== LOC100499728 (UspA domain-containing protein), Glycine max ==

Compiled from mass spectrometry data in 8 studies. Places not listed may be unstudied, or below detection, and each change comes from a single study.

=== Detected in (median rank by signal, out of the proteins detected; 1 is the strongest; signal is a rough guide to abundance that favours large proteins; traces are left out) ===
  seed; rank 330 of 3500 (1 study)
  alternative protein food; rank 410 of 4300 (1 study)
  leaf; rank 710 of 4500 (2 studies, 620 to 800)
  radicle; rank 620 of 3100 (1 study)
  tofu; rank 610 of 1300 (1 study)
  root; rank 1400 of 5500 (1 study)

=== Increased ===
  Tetranychus urticae infestation (21 days) vs not infested, in leaves of soybean plants (Glycine max): quantified only in infested 21 days (n=3)
  50 mM CaCl2 vs water, in radicles of germinating soybean seeds: 1.7-fold (n=3)